**MRPL19 (Large ribosomal subunit protein uL11m) in Saccharomyces cerevisiae**

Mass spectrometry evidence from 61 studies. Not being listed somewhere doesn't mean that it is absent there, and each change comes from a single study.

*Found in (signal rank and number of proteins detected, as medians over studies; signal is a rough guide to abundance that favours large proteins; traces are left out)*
- cultured cells | #1400 of 3500 (48 studies, middle half 1000 to 1800)
- meiotic cells | #1300 of 2600 (1 study)
- colonies | #1400 of 2500 (1 study)

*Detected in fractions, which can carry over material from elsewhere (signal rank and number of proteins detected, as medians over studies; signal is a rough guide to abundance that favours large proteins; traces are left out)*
- cultured cells, mitochondria | #320 of 2600 (7 studies, 220 to 760)
- cultured cells, nucleus | #440 of 3300 (1 study)
- cultured cells, 3,000 g pellet | #760 of 3900 (1 study)
- cultured cells, 1,000 g pellet | #850 of 3900 (1 study)

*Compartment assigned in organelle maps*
- mitochondrion | yeast cells

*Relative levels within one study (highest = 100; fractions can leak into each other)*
- fractions of cultured cells: 3,000 g pellet 100, 1,000 g pellet 84, 6,000 g pellet 24

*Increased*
- ethanol vs glucose as carbon source, wild type — Saccharomyces cerevisiae cells — 1.6x (n=4)

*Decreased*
- nitrogen limitation (C/N 30) vs carbon limitation — Saccharomyces cerevisiae chemostat cultures at dilution rate 0.2 per hour — 1.5x (n=2)
- nitrogen limitation (C/N 50) vs carbon limitation — Saccharomyces cerevisiae chemostat cultures at dilution rate 0.2 per hour — 2.3x (n=2)
- nitrogen limitation (C/N 115) vs carbon limitation — Saccharomyces cerevisiae chemostat cultures at dilution rate 0.2 per hour — 2.5x (n=2)
- ups1Δ vs wild type — Saccharomyces cerevisiae cells grown in synthetic complete glucose medium — 2.2x (n=4)
- 10 h vs 0 h in sporulation medium — diploid SK1 budding yeast cells — 1.6x (n=3)
- prior heat shock vs no heat shock, 1 h glucose starvation with antimycin A — haploid Saccharomyces cerevisiae cells grown in SCD medium — 1.5x (n=4)